# Macaca fascicularis ARFGEF2, ADP ribosylation factor guanine nucleotide exchange factor 2 [A0A2K5TVR7]

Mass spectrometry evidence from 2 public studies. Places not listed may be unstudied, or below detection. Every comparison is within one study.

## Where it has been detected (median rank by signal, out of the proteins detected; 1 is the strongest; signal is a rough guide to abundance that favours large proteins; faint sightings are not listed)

- cerebral cortex [no. 1300 of 5300 (1 study)]
- spinal cord [no. 1700 of 5200 (1 study)]
- liver [no. 2700 of 4300 (1 study)]